**Salmo salar srm (Spermidine synthase)**

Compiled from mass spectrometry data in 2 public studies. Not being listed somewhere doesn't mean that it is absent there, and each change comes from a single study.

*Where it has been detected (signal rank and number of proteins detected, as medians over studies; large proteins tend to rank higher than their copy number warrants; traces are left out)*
* pituitary gland [rank 590 of 9400 (1 study)]
* telencephalon [rank 670 of 9700 (1 study)]
* optic tectum [rank 720 of 9400 (1 study)]
* medulla oblongata [rank 830 of 9100 (1 study)]
* cerebellum [rank 880 of 9300 (1 study)]
* skin mucus [rank 510 of 860 (1 study)]